DZIP1 (Cilium assembly protein DZIP1) in Homo sapiens

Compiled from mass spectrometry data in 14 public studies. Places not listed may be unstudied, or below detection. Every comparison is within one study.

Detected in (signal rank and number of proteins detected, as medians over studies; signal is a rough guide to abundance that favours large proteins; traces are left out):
nasal secretions — no. 320 of 1400 (1 study)
cardiac fibroblasts — no. 1500 of 3900 (1 study)
pancreatic islets — no. 2100 of 6900 (1 study)
glioma stem cells — no. 2400 of 7000 (1 study)
exocrine pancreas — no. 2400 of 6700 (1 study)
T-REx-293 cells — no. 4000 of 8900 (1 study)
A549 cells — no. 4100 of 8300 (2 studies, 3000 to 5300)
HEK293 cells — no. 4500 of 8400 (2 studies, 3100 to 5900)
embryonic stem cells — no. 6000 of 9000 (1 study)

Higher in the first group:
patient-derived GNS166 glioma stem cells cultured as adherent neural stem cell cultures | 5 µM FRB44 vs untreated | 1.5x (n=4)
patient-derived GNS166 glioma stem cells cultured as adherent neural stem cell cultures | 5 µM FRB56 vs untreated | 1.8x (n=4)
human HEK cells with inducible His-tagged SPG7 | doxycycline-induced SPG7 E409Q vs uninduced (DMSO) | 2.1x (n=5)

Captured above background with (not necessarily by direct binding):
streptavidin pull-downs of miniTurbo proximity labelling in human Flp-In T-REx 293 cells | LYN-miniTurbo pull-down vs GFP-miniTurbo, both DMSO | 6.2x (n=3)
GFP-Trap pull-downs from human HEK293 cells overexpressing EGFP-tagged constructs | EGFP-MAST1 truncation mast27 pull-down vs EGFP alone | quantified only in MAST1 trunc 27 (n=3)
GFP-Trap pull-downs from human HEK293 cells overexpressing EGFP-tagged constructs | EGFP-MAST1 truncation mast116 pull-down vs EGFP alone | quantified only in MAST1 trunc 116 (n=3)
GFP-Trap pull-downs from human HEK293 cells overexpressing EGFP-tagged constructs | EGFP-MAST1 truncation mast168 pull-down vs EGFP alone | quantified only in MAST1 trunc 168 (n=3)
streptavidin pull-downs of biotinylated proteins from human Flp-In T-REx 293 cells expressing TurboID fusions | TurboID-TMEM192 vs cytosolic TurboID-NES, both after starvation and replenishment | 5.6x (n=3)
streptavidin pull-downs from human HEK293 T-REx cells expressing BirA*-FLAG fusions, induced with tetracycline and treated with biotin | EPHA2-BirA*-FLAG BioID vs YFP-BirA*-FLAG control | quantified only in EPHA2 BioID (n=3)